**CALB1 Calbindin in Bos taurus**

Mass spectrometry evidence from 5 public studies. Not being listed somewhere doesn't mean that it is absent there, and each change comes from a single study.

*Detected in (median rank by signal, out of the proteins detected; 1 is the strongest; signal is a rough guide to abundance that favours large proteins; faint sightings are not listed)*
kidney	#31 of 5200 (1 study)
vitreous humor	#230 of 1200 (1 study)
MDBK cells	#1600 of 3100 (1 study)
MDBK cells (Bos taurus with Caprine alphaherpesvirus 1)	#1700 of 3100 (1 study)

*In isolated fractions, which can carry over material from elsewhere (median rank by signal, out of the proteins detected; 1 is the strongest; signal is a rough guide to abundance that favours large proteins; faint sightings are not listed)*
milk, extracellular vesicles	#110 of 500 (1 study)
rod outer segments, membranes	#460 of 2900 (1 study)